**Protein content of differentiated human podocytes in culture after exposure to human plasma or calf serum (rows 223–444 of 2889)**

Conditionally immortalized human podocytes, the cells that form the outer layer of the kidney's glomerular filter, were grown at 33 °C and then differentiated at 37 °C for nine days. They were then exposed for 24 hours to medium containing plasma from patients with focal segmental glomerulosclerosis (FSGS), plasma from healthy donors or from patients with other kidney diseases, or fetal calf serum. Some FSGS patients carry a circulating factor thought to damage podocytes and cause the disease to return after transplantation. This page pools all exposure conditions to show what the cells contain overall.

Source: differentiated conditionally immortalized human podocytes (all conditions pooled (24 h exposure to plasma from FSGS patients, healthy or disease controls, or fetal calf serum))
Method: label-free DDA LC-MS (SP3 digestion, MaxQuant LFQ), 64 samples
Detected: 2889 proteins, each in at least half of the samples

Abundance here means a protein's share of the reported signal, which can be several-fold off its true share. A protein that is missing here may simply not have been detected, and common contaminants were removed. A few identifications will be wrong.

CDC37 – Hsp90 co-chaperone Cdc37 [Q16543]: 0.077%
GLS – Glutaminase kidney isoform, mitochondrial [O94925]: 0.077%
APMAP – Adipocyte plasma membrane-associated protein [Q9HDC9]: 0.077%
PABPC1 – Polyadenylate-binding protein 1 [P11940]: 0.077%
HNRPA3 – Heterogeneous nuclear ribonucleoprotein A3 [B4DDB6]: 0.076%
KIF5B – Kinesin-1 heavy chain [P33176]: 0.076%
RPL15 – Large ribosomal subunit protein eL15 [P61313]: 0.076%
F4ZW66 – NF110b: 0.076%
ZYX – Zyxin [Q15942]: 0.075%
RPL12 – Large ribosomal subunit protein uL11 [P30050]: 0.075%
P4HA2 – Prolyl 4-hydroxylase subunit alpha-2 [O15460]: 0.075%
ALDH18A1 – Delta-1-pyrroline-5-carboxylate synthase [P54886]: 0.075%
AHSA1 – Activator of 90 kDa heat shock protein ATPase homolog 1 [O95433]: 0.075%
EIF5A/EIF5AL1 – Eukaryotic translation initiation factor 5A-1 [P63241]: 0.074%
RPL5 – Large ribosomal subunit protein uL18 [P46777]: 0.074%
SYNCRIP – Heterogeneous nuclear ribonucleoprotein Q [O60506]: 0.073%
GBE1 – 1,4-alpha-glucan-branching enzyme [Q04446]: 0.073%
RPS18 – Small ribosomal subunit protein uS13 [P62269]: 0.073%
PSMD2 – 26S proteasome non-ATPase regulatory subunit 2 [Q13200]: 0.072%
RAB11B/RAB11A – Ras-related protein Rab-11B [Q15907]: 0.072%
RPS16 – Small ribosomal subunit protein uS9 [P62249]: 0.072%
CLIC4 – Chloride intracellular channel protein 4 [Q9Y696]: 0.072%
H1-2 – Histone H1.2 [P16403]: 0.072%
EIF2S2 – Eukaryotic translation initiation factor 2 subunit 2 [P20042]: 0.072%
RPS14 – Small ribosomal subunit protein uS11 [P62263]: 0.071%
CTSD – Cathepsin D [P07339]: 0.071%
BCAP31 – B-cell receptor-associated protein 31 [P51572]: 0.071%
MAPRE1 – Microtubule-associated protein RP/EB family member 1 [Q15691]: 0.069%
ALDH1B1 – Aldehyde dehydrogenase X, mitochondrial [P30837]: 0.069%
COX4I1 – Cytochrome c oxidase subunit 4 isoform 1, mitochondrial [P13073]: 0.068%
DLST – Dihydrolipoyllysine-residue succinyltransferase component of 2-oxoglutarate dehydrogenase complex, mitochondrial [P36957]: 0.068%
PEBP1 – Phosphatidylethanolamine-binding protein 1 [P30086]: 0.068%
PALLD – Palladin [Q8WX93]: 0.067%
SND1 – Staphylococcal nuclease domain-containing protein 1 [Q7KZF4]: 0.067%
FHL2 – Four and a half LIM domains protein 2 [Q14192]: 0.067%
TOP2A – DNA topoisomerase 2-alpha [P11388]: 0.067%
VDAC2 – Non-selective voltage-gated ion channel VDAC2 [P45880]: 0.066%
RPS6 – Small ribosomal subunit protein eS6 [P62753]: 0.066%
TPD52L2 – Tumor protein D54 [O43399]: 0.066%
RPN2 – Dolichyl-diphosphooligosaccharide--protein glycosyltransferase subunit 2 [P04844]: 0.066%
PCBP1 – Poly(rC)-binding protein 1 [Q15365]: 0.066%
RARS1 – Arginine--tRNA ligase, cytoplasmic [P54136]: 0.066%
NAMPT – Nicotinamide phosphoribosyltransferase [P43490]: 0.065%
SEPTIN2 – Septin-2 [Q15019]: 0.065%
PYGL – Glycogen phosphorylase, liver form [P06737]: 0.065%
AP2A1 – AP-2 complex subunit alpha-1 [O95782]: 0.065%
IGF2R – Cation-independent mannose-6-phosphate receptor [P11717]: 0.065%
ADH5 – Alcohol dehydrogenase class-3 [P11766]: 0.065%
HK1 – Hexokinase-1 [P19367]: 0.064%
KTN1 – Kinectin [Q86UP2]: 0.064%
RPL8 – Large ribosomal subunit protein uL2 [P62917]: 0.064%
LMNB2 – Lamin-B2 [Q03252]: 0.064%
EIF2S1 – Eukaryotic translation initiation factor 2 subunit 1 [P05198]: 0.064%
RPL26/RPL26L1 – Large ribosomal subunit protein uL24 [P61254]: 0.063%
ERP29 – Endoplasmic reticulum resident protein 29 [P30040]: 0.063%
PDCD6IP – Programmed cell death 6-interacting protein [Q8WUM4]: 0.063%
CTNNA1 – Catenin alpha-1 [P35221]: 0.062%
AP2B1 – AP-2 complex subunit beta [P63010]: 0.062%
PGD – 6-phosphogluconate dehydrogenase, decarboxylating [P52209]: 0.062%
CAPZA1 – F-actin-capping protein subunit alpha-1 [P52907]: 0.062%
GOT2 – Aspartate aminotransferase, mitochondrial [P00505]: 0.061%
FAM62A [A0A024RB16]: 0.061%
ST13/ST13P5 – Hsc70-interacting protein [P50502]: 0.061%
HNRNPL – Heterogeneous nuclear ribonucleoprotein L [P14866]: 0.061%
CYB5R3 – NADH-cytochrome b5 reductase 3 [P00387]: 0.061%
RPL35A – Large ribosomal subunit protein eL33 [P18077]: 0.061%
EIF2S3/EIF2S3B – Eukaryotic translation initiation factor 2 subunit 3 [P41091]: 0.061%
RPS7 – Small ribosomal subunit protein eS7 [P62081]: 0.061%
RAB7A – Ras-related protein Rab-7a [P51149]: 0.061%
RPL13A – Large ribosomal subunit protein uL13 [P40429]: 0.06%
RAB6A – small monomeric GTPase [Q6FGX3]: 0.06%
EIF4H – Eukaryotic translation initiation factor 4H [Q15056]: 0.06%
RPL28 – Large ribosomal subunit protein eL28 [P46779]: 0.06%
GSTP1 – Glutathione S-transferase P [P09211]: 0.06%
RPS5 – Small ribosomal subunit protein uS7 [P46782]: 0.06%
ANXA3 – Annexin A3 [P12429]: 0.06%
DARS1 – Aspartate--tRNA ligase, cytoplasmic [P14868]: 0.059%
RPL19 – Large ribosomal subunit protein eL19 [P84098]: 0.059%
SEPTIN7 – Septin-7 [Q16181]: 0.059%
SLC25A3 – Solute carrier family 25 member 3 [Q00325]: 0.059%
CSRP2 – Cysteine and glycine-rich protein 2 [Q16527]: 0.058%
YWHAG – 14-3-3 protein gamma [P61981]: 0.058%
ARHGAP1 – Rho GTPase-activating protein 1 [Q07960]: 0.058%
RPL10A – Large ribosomal subunit protein uL1 [P62906]: 0.058%
RPL11 – Large ribosomal subunit protein uL5 [P62913]: 0.058%
PSMD3 – 26S proteasome non-ATPase regulatory subunit 3 [O43242]: 0.058%
COPB2 – Coatomer subunit beta' [P35606]: 0.057%
PRPS1 – Ribose-phosphate pyrophosphokinase 1 [P60891]: 0.057%
COPG1 – Coatomer subunit gamma-1 [Q9Y678]: 0.057%
HADHB – Trifunctional enzyme subunit beta, mitochondrial [P55084]: 0.057%
AARS1 – Alanine--tRNA ligase, cytoplasmic [P49588]: 0.057%
FDXR – NADPH:adrenodoxin oxidoreductase, mitochondrial [P22570]: 0.057%
COPB1 – Coatomer subunit beta [P53618]: 0.056%
LRRC59 – Leucine-rich repeat-containing protein 59 [Q96AG4]: 0.056%
ACAA2 – 3-ketoacyl-CoA thiolase, mitochondrial [P42765]: 0.056%
HSD17B4 – Peroxisomal multifunctional enzyme type 2 [P51659]: 0.056%
RTN4 – Reticulon-4 [Q9NQC3]: 0.056%
SEC22B – Vesicle-trafficking protein SEC22b [O75396]: 0.056%
NPM1 – Nucleophosmin [P06748]: 0.056%
HMGB1/HMGB1P1 – High mobility group protein B1 [P09429]: 0.056%
A0A1W2PNV4 – Actin-related protein 2/3 complex subunit 1A: 0.055%
STMN1 – Stathmin [P16949]: 0.055%
EIF4G1 – Eukaryotic translation initiation factor 4 gamma 1 [Q04637]: 0.055%
NARS1 – Asparagine--tRNA ligase, cytoplasmic [O43776]: 0.054%
SEC61A1 – Protein transport protein Sec61 subunit alpha isoform 1 [P61619]: 0.053%
EHD1 – EH domain-containing protein 1 [Q9H4M9]: 0.053%
CDC42 – Cell division control protein 42 homolog [P60953]: 0.053%
KHSRP – Far upstream element-binding protein 2 [Q92945]: 0.053%
LCP1 – Plastin-2 [P13796]: 0.053%
CAND1 – Cullin-associated NEDD8-dissociated protein 1 [Q86VP6]: 0.053%
TGM2 – Protein-glutamine gamma-glutamyltransferase 2 [P21980]: 0.052%
RPS25 – Small ribosomal subunit protein eS25 [P62851]: 0.052%
RPL23 – Large ribosomal subunit protein uL14 [P62829]: 0.052%
RPS28 – Small ribosomal subunit protein eS28 [P62857]: 0.052%
GARS1 – Glycine--tRNA ligase [P41250]: 0.052%
STT3A – Dolichyl-diphosphooligosaccharide--protein glycosyltransferase subunit STT3A [P46977]: 0.052%
RPL18A – Large ribosomal subunit protein eL20 [Q02543]: 0.051%
DYNC1I2 – Cytoplasmic dynein 1 intermediate chain 2 [Q13409]: 0.051%
SAMHD1 – Deoxynucleoside triphosphate triphosphohydrolase SAMHD1 [Q9Y3Z3]: 0.051%
RPL36AL – Ribosomal protein eL42-like [Q969Q0]: 0.051%
PSMC2 – 26S proteasome regulatory subunit 7 [P35998]: 0.051%
PPP1CB – Serine/threonine-protein phosphatase PP1-beta catalytic subunit [P62140]: 0.051%
DDOST – Dolichyl-diphosphooligosaccharide--protein glycosyltransferase 48 kDa subunit [P39656]: 0.051%
APEX1 – DNA repair nuclease/redox regulator APEX1 [P27695]: 0.051%
VPS35 – Vacuolar protein sorting-associated protein 35 [Q96QK1]: 0.051%
RTCB – RNA-splicing ligase RtcB homolog [Q9Y3I0]: 0.05%
NCEH1 – Neutral cholesterol ester hydrolase 1 [Q6PIU2]: 0.05%
CS – Citrate synthase, mitochondrial [O75390]: 0.05%
CCDC158 – Coiled-coil domain-containing protein 158 [Q5M9N0]: 0.05%, found in 43 of 64
YARS1 – Tyrosine--tRNA ligase, cytoplasmic [P54577]: 0.05%
ITGA3 – Integrin alpha-3 [P26006]: 0.05%
P4HA1 – Prolyl 4-hydroxylase subunit alpha-1 [Q5VSQ6]: 0.05%
ARCN1 – Coatomer subunit delta [P48444]: 0.05%
SUPT16H – FACT complex subunit SPT16 [Q9Y5B9]: 0.05%
ACO2 – Aconitate hydratase, mitochondrial [Q99798]: 0.05%
ARPC3 – Actin-related protein 2/3 complex subunit 3 [O15145]: 0.049%
GFPT1 – Glutamine--fructose-6-phosphate aminotransferase [isomerizing] 1 [Q06210]: 0.049%
H1-5 – Histone H1.5 [P16401]: 0.049%
SNRNP200 – U5 small nuclear ribonucleoprotein 200 kDa helicase [O75643]: 0.049%
ARF1/ARF3 – ADP-ribosylation factor 1 [P84077]: 0.048%
CAT – Catalase [P04040]: 0.048%
VAT1 – Synaptic vesicle membrane protein VAT-1 homolog [Q99536]: 0.048%
CNP – 2',3'-cyclic-nucleotide 3'-phosphodiesterase [P09543]: 0.048%
RPS17 – Small ribosomal subunit protein eS17 [P08708]: 0.048%
ESD – S-formylglutathione hydrolase [P10768]: 0.048%
SRSF1 – Serine/arginine-rich splicing factor 1 [Q07955]: 0.048%
DDX39B – Spliceosome RNA helicase DDX39B [Q13838]: 0.047%
ITGB3 – Integrin beta-3 [P05106]: 0.047%
ETFB – Electron transfer flavoprotein subunit beta [P38117]: 0.047%
G6PD – Glucose-6-phosphate 1-dehydrogenase [P11413]: 0.047%
RALY – RNA-binding protein Raly [Q9UKM9]: 0.047%
ATP5F1C – ATP synthase F(1) complex subunit gamma, mitochondrial [P36542]: 0.046%
ITGAV – Integrin alpha-V [P06756]: 0.046%
PSME1 – Proteasome activator complex subunit 1 [Q06323]: 0.046%
IMPDH2 – Inosine-5'-monophosphate dehydrogenase 2 [P12268]: 0.046%
TRIM28 – Transcription intermediary factor 1-beta [Q13263]: 0.046%
RPL22 – Large ribosomal subunit protein eL22 [P35268]: 0.046%
ARPC4 – Actin-related protein 2/3 complex subunit 4 [P59998]: 0.045%
RPA1 – Replication protein A 70 kDa DNA-binding subunit [P27694]: 0.045%
HYOU1 – Hypoxia up-regulated protein 1 [Q9Y4L1]: 0.045%
ATL3 – Atlastin-3 [Q6DD88]: 0.045%
GBP1 – Guanylate-binding protein 1 [P32455]: 0.045%
CACYBP – Calcyclin-binding protein [Q9HB71]: 0.045%
SSB – Lupus La protein [P05455]: 0.044%
SEC31A – Protein transport protein Sec31A [O94979]: 0.044%
LIMA1 – LIM domain and actin-binding protein 1 [Q9UHB6]: 0.044%
MACROH2A1 – Core histone macro-H2A.1 [O75367]: 0.044%
TAF15 – TATA-binding protein-associated factor 2N [Q92804]: 0.044%
LAMP1 – Lysosome-associated membrane glycoprotein 1 [P11279]: 0.044%
DPYSL2 – Dihydropyrimidinase-related protein 2 [Q16555]: 0.044%
MCAM – Cell surface glycoprotein MUC18 [P43121]: 0.044%
CRYZ – Quinone oxidoreductase [Q08257]: 0.044%
RPL27A – Large ribosomal subunit protein uL15 [P46776]: 0.044%, found in 63 of 64
RPL29 – Large ribosomal subunit protein eL29 [P47914]: 0.043%
ATIC – Bifunctional purine biosynthesis protein ATIC [P31939]: 0.043%
MATR3 – Matrin-3 [P43243]: 0.043%
RPL10 – Ribosomal protein L10 [F8W7C6]: 0.043%
RPL34 – Large ribosomal subunit protein eL34 [P49207]: 0.043%
RPL14 – Large ribosomal subunit protein eL14 [P50914]: 0.043%
PLOD2 – Procollagen-lysine,2-oxoglutarate 5-dioxygenase 2 [O00469]: 0.043%
EIF4A3 – Eukaryotic initiation factor 4A-III [P38919]: 0.043%
HLA-A – HLA class I histocompatibility antigen, A alpha chain [P04439]: 0.043%
CHMP4B – Charged multivesicular body protein 4b [Q9H444]: 0.043%
S100A13 – Protein S100-A13 [Q99584]: 0.043%
DDX1 – ATP-dependent RNA helicase DDX1 [Q92499]: 0.043%
ACOT7 – Cytosolic acyl coenzyme A thioester hydrolase [O00154]: 0.042%
PRPF8 – Pre-mRNA-processing-splicing factor 8 [Q6P2Q9]: 0.042%
MYO1B – Unconventional myosin-Ib [O43795]: 0.042%
RPL7A – Large ribosomal subunit protein eL8 [P62424]: 0.042%
ANXA7 – Annexin A7 [P20073]: 0.042%
ALDH7A1 – Alpha-aminoadipic semialdehyde dehydrogenase [P49419]: 0.041%
CLIC1 – Chloride intracellular channel protein 1 [O00299]: 0.041%
HNRNPUL2 – Heterogeneous nuclear ribonucleoprotein U-like protein 2 [Q1KMD3]: 0.041%
PGM3 – Phosphoacetylglucosamine mutase [O95394]: 0.041%
ETFA – Electron transfer flavoprotein subunit alpha, mitochondrial [P13804]: 0.041%
PPME1 – Protein phosphatase methylesterase 1 [Q9Y570]: 0.041%
PSMD1 – 26S proteasome non-ATPase regulatory subunit 1 [Q99460]: 0.041%
RPS23 – Small ribosomal subunit protein uS12 [P62266]: 0.041%
PSMC5 – 26S proteasome regulatory subunit 8 [P62195]: 0.041%
RBMX – RNA-binding motif protein, X chromosome [P38159]: 0.041%
EIF3C/EIF3CL – Eukaryotic translation initiation factor 3 subunit C [Q99613]: 0.041%
RPL32 – Large ribosomal subunit protein eL32 [P62910]: 0.041%
RAI14 – Ankycorbin [Q9P0K7]: 0.041%
PGM1 – Phosphoglucomutase-1 [P36871]: 0.041%
HNRNPA0 – Heterogeneous nuclear ribonucleoprotein A0 [Q13151]: 0.04%
DLD – Dihydrolipoyl dehydrogenase, mitochondrial [P09622]: 0.04%
LMAN1 – Protein ERGIC-53 [P49257]: 0.04%
B7Z4U9 – Calpastatin: 0.04%
PSMA6 – Proteasome subunit alpha type-6 [P60900]: 0.04%
SNRPD2 – Small nuclear ribonucleoprotein Sm D2 [P62316]: 0.04%
OXCT1 – Succinyl-CoA:3-ketoacid coenzyme A transferase 1, mitochondrial [P55809]: 0.039%
TFRC – Transferrin receptor protein 1 [P02786]: 0.039%
TPR – Nucleoprotein TPR [P12270]: 0.039%
G3BP1 – Ras GTPase-activating protein-binding protein 1 [Q13283]: 0.039%
PSMA7 – Proteasome subunit alpha type-7 [O14818]: 0.039%
UQCRFS1/UQCRFS1P1 – Cytochrome b-c1 complex subunit Rieske, mitochondrial [P47985]: 0.039%
HSPH1 – Heat shock protein 105 kDa [Q92598]: 0.039%
CAPN2 – Calpain-2 catalytic subunit [P17655]: 0.039%
AP2M1 – AP-2 complex subunit mu [Q96CW1]: 0.039%
JPT2 – Jupiter microtubule associated homolog 2 [Q9H910]: 0.039%
OLA1 – Obg-like ATPase 1 [Q9NTK5]: 0.039%
NOP56 – Nucleolar protein 56 [O00567]: 0.039%